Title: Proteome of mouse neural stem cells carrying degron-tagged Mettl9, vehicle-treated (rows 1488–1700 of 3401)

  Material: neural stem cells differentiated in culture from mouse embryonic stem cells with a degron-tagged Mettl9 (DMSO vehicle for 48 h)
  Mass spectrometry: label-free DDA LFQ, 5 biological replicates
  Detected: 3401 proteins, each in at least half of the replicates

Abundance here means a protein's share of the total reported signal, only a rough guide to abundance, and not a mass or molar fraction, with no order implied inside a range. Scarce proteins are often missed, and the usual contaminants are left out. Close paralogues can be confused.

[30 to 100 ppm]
Gene,Protein name
Aarsd1,Alanyl-tRNA editing protein Aarsd1
Aco1,Cytoplasmic aconitate hydratase
Acsl4,Long-chain-fatty-acid--CoA ligase 4
Adk,Adenosine kinase
Ahcyl1/Ahcyl2,S-adenosylhomocysteine hydrolase-like protein 1
Akr7a2,Aflatoxin B1 aldehyde reductase member 2
Aldh18a1,Delta-1-pyrroline-5-carboxylate synthase
Alpl,"Alkaline phosphatase, tissue-nonspecific isozyme"
Anxa5,Annexin A5
Anxa7,Annexin A7
Arfgap2,ADP-ribosylation factor GTPase-activating protein 2
Arl1,ADP-ribosylation factor-like protein 1
Armc10,Armadillo repeat-containing protein 10
Armc6,Armadillo repeat-containing protein 6
Asf1b,Histone chaperone ASF1B
Ash2l,Set1/Ash2 histone methyltransferase complex subunit ASH2
Asns,Asparagine synthetase [glutamine-hydrolyzing]
Atad1,Outer mitochondrial transmembrane helix translocase
Atad3a,ATPase family AAA domain-containing protein 3A
Atp6v0a1,V-type proton ATPase 116 kDa subunit a 1
Atp6v0d1,V-type proton ATPase subunit d 1
Bcas2,Pre-mRNA-splicing factor SPF27
Brd3,Bromodomain-containing protein 3
Ca2,Carbonic anhydrase 2
Cadm1,Cell adhesion molecule 1
Casc3,Protein CASC3
Ccdc43,Coiled-coil domain-containing protein 43
Ccdc50,Coiled-coil domain-containing protein 50
Cd2bp2,CD2 antigen cytoplasmic tail-binding protein 2
Cdh11,Cadherin-11
Cdk2,Cyclin-dependent kinase 2
Chchd6,MICOS complex subunit Mic25
Chd1,Chromodomain-helicase-DNA-binding protein 1
Chd6,Chromodomain-helicase-DNA-binding protein 6
Ckap5,Cytoskeleton-associated protein 5
Cks1b,Cyclin-dependent kinases regulatory subunit 1
Clpp,"ATP-dependent Clp protease proteolytic subunit, mitochondrial"
Cmpk1,UMP-CMP kinase
Cnot1,CCR4-NOT transcription complex subunit 1
Coil,Coilin
Cpsf3,Cleavage and polyadenylation specificity factor subunit 3
Cpsf7,Cleavage and polyadenylation specificity factor subunit 7
Crocc,Rootletin
Csrp1,Cysteine and glycine-rich protein 1
Cul3,Cullin-3
Dap3,Small ribosomal subunit protein mS29
Dctn1,Dynactin subunit 1
Dhrs1,Dehydrogenase/reductase SDR family member 1
Dis3,Exosome complex exonuclease RRP44
Dnttip2,Deoxynucleotidyltransferase terminal-interacting protein 2
Dr1,Protein Dr1
Drg2,Developmentally-regulated GTP-binding protein 2
Dync1li2,Cytoplasmic dynein 1 light intermediate chain 2
Ergic3,Endoplasmic reticulum-Golgi intermediate compartment protein 3
Exosc10,Exosome complex component 10
Fmr1,Fragile X messenger ribonucleoprotein 1
Fundc2,FUN14 domain-containing protein 2
Gemin5,Gem-associated protein 5
Glyr1,Cytokine-like nuclear factor N-PAC
Grhpr,Glyoxylate reductase/hydroxypyruvate reductase
Gstm1,Glutathione S-transferase Mu 1
Gtpbp1,GTP-binding protein 1
Hmgcr,3-hydroxy-3-methylglutaryl-coenzyme A reductase
Hp1bp3,Heterochromatin protein 1-binding protein 3
Huwe1,E3 ubiquitin-protein ligase HUWE1
Idh3g,"Isocitrate dehydrogenase [NAD] subunit gamma 1, mitochondrial"
Ikbkb/Chuk,Inhibitor of nuclear factor kappa-B kinase subunit beta
Inip,SOSS complex subunit C
Isoc1,Isochorismatase domain-containing protein 1
Itgb1,Integrin beta-1
Ivns1abp,Influenza virus NS1A-binding protein homolog
Jagn1,Protein jagunal homolog 1
Kat7,Histone acetyltransferase KAT7
Kat8,Histone acetyltransferase KAT8
Kdm1a,Lysine-specific histone demethylase 1A
Lage3,EKC/KEOPS complex subunit Lage3
Larp4b,La-related protein 4B
Lig3,DNA ligase 3
Limd2,LIM domain-containing protein 2
Lin7c,Protein lin-7 homolog C
Llgl1,Lethal(2) giant larvae protein homolog 1
Lrrc47,Leucine-rich repeat-containing protein 47
LRWD1,Leucine-rich repeat and WD repeat-containing protein 1
Lsm12,Protein LSM12
Lypla2,Acyl-protein thioesterase 2
M6pr,Cation-dependent mannose-6-phosphate receptor
Maged1,Melanoma-associated antigen D1
Mak16,Protein MAK16 homolog
Map1lc3b,Microtubule-associated protein 1 light chain 3 beta
Mdn1,Midasin
Memo1,Protein MEMO1
Mob1a/Mob1b,MOB kinase activator 1A
Nae1,NEDD8-activating enzyme E1 regulatory subunit
Naxd,ATP-dependent (S)-NAD(P)H-hydrate dehydratase
Naxe,NAD(P)H-hydrate epimerase
Ndufb10,NADH dehydrogenase [ubiquinone] 1 beta subcomplex subunit 10
Ndufs4,"NADH dehydrogenase [ubiquinone] iron-sulfur protein 4, mitochondrial"
Ndufv1,"NADH dehydrogenase [ubiquinone] flavoprotein 1, mitochondrial"
Ngdn,Neuroguidin
Nif3l1,NIF3-like protein 1
Nip7,60S ribosome subunit biogenesis protein NIP7 homolog
Nmt2,Glycylpeptide N-tetradecanoyltransferase 2
Noc2l,Nucleolar complex protein 2 homolog
Nol6,Nucleolar protein 6
Nol9,Polynucleotide 5'-hydroxyl-kinase NOL9
Nop14,Nucleolar protein 14
Nop53,Ribosome biogenesis protein NOP53
Nras/Hras,GTPase NRas
Nrdc,Nardilysin
Nsf,Vesicle-fusing ATPase
Nup155,Nuclear pore complex protein Nup155
Nup43,Nucleoporin Nup43
Nup58,Nucleoporin p58/p45
Oat,"Ornithine aminotransferase, mitochondrial"
Orc3,Origin recognition complex subunit 3
Pak1,Serine/threonine-protein kinase PAK 1
Papss1,Bifunctional 3'-phosphoadenosine 5'-phosphosulfate synthase 1
Pbrm1,Protein polybromo-1
Pcmt1,Protein-L-isoaspartate(D-aspartate) O-methyltransferase
Pcyox1,Prenylcysteine oxidase 1
Pdcd6ip,Programmed cell death 6-interacting protein
Pdxdc1,Pyridoxal-dependent decarboxylase domain-containing protein 1
Peg10,Retrotransposon-derived protein PEG10
Pelo,Protein pelota homolog
Pelp1,"Proline-, glutamic acid- and leucine-rich protein 1"
Pgrmc2,Membrane-associated progesterone receptor component 2
Pitpna,Phosphatidylinositol transfer protein alpha isoform
Polr2i,DNA-directed RNA polymerase II subunit RPB9
Ppil4,Peptidyl-prolyl cis-trans isomerase-like 4
Ppp1r2,Protein phosphatase inhibitor 2
Prdx3,"Thioredoxin-dependent peroxide reductase, mitochondrial"
Prkaca,cAMP-dependent protein kinase catalytic subunit alpha
Prpsap1,Phosphoribosyl pyrophosphate synthase-associated protein 1
Psmd5,26S proteasome non-ATPase regulatory subunit 5
Ptk2,Focal adhesion kinase 1
Ptk7,Inactive tyrosine-protein kinase 7
Ptpa,Serine/threonine-protein phosphatase 2A activator
Ptpn11,Tyrosine-protein phosphatase non-receptor type 11
Pus7,Pseudouridylate synthase 7 homolog
Q9D937,Uncharacterized protein C11orf98 homolog
Qrich1,Transcriptional regulator QRICH1
Rab18,Ras-related protein Rab-18
Rab5b,Ras-related protein Rab-5B
Rala,Ras-related protein Ral-A
Rbm12,RNA-binding protein 12
Rbm15,RNA-binding protein 15
Rcor2,REST corepressor 2
Rer1,Protein RER1
Rfc3,Replication factor C subunit 3
Rheb,GTP-binding protein Rheb
Riok1,Serine/threonine-protein kinase RIO1
Rnaseh2b,Ribonuclease H2 subunit B
Rnpep,Aminopeptidase B
Rpl7l1,Large ribosomal subunit protein uL30-like 1
Rps6ka3,Ribosomal protein S6 kinase alpha-3
Sart1,U4/U6.U5 tri-snRNP-associated protein 1
Sart3,"Spliceosome associated factor 3, U4/U6 recycling protein"
Scp2,Sterol carrier protein 2
Scpep1,Retinoid-inducible serine carboxypeptidase
Sdc1,Syndecan-1
Sec23b,Protein transport protein Sec23B
Selenoh,Selenoprotein H
Sf3b6,Splicing factor 3B subunit 6
Sfxn1,Sideroflexin-1
Slc16a1,Monocarboxylate transporter 1
Sltm,SAFB-like transcription modulator
Smarcb1,SWI/SNF-related matrix-associated actin-dependent regulator of chromatin subfamily B member 1
Smchd1,Structural maintenance of chromosomes flexible hinge domain-containing protein 1
Snx12,Sorting nexin-12
Spata13,Spermatogenesis-associated protein 13
Sra1,Steroid receptor RNA activator 1
Srprb,Signal recognition particle receptor subunit beta
Stam,Signal transducing adapter molecule 1
Stt3a,Dolichyl-diphosphooligosaccharide--protein glycosyltransferase subunit STT3A
Stx12,Syntaxin-12
Tbl3,Transducin beta-like protein 3
Tbrg4,FAST kinase domain-containing protein 4
Tcof1,Treacle protein
Tex10,Testis-expressed protein 10
Thoc1,THO complex subunit 1
Timm23,Mitochondrial import inner membrane translocase subunit Tim23
Timm8a1/Timm8a2,Mitochondrial import inner membrane translocase subunit Tim8 A
Tle3,Transducin-like enhancer protein 3
Tm9sf3,Transmembrane 9 superfamily member 3
Tmem33,Transmembrane protein 33
Tmx1,Thioredoxin-related transmembrane protein 1
Tomm34,Mitochondrial import receptor subunit TOM34
Top2b,DNA topoisomerase 2-beta
Top3b,DNA topoisomerase 3-beta-1
Trip12,E3 ubiquitin-protein ligase TRIP12
Trir,Telomerase RNA component interacting RNase
Tsnax,Translin-associated protein X
Tsr1,Pre-rRNA-processing protein TSR1 homolog
Tut4,Terminal uridylyltransferase 4
Twf1,Twinfilin-1
Ube2e3/Ube2e1/Ube2e2,Ubiquitin-conjugating enzyme E2 E3
Ube2g1,Ubiquitin-conjugating enzyme E2 G1
Ube2o,(E3-independent) E2 ubiquitin-conjugating enzyme UBE2O
Ube2z,Ubiquitin-conjugating enzyme E2 Z
Ube3a,Ubiquitin-protein ligase E3A
Ubl4a,Ubiquitin-like protein 4A
Ubr4,E3 ubiquitin-protein ligase UBR4
Uchl5,Ubiquitin carboxyl-terminal hydrolase isozyme L5
Utp15,U3 small nucleolar RNA-associated protein 15 homolog
Utp3,Something about silencing protein 10
Vat1,Synaptic vesicle membrane protein VAT-1 homolog
Vezf1,Vascular endothelial zinc finger 1
Vps36,Vacuolar protein-sorting-associated protein 36
Wdr43,WD repeat-containing protein 43
Xpo7,Exportin-7
Ythdc1,YTH domain-containing protein 1
Znf512,Zinc finger protein 512
Zpr1,Zinc finger protein ZPR1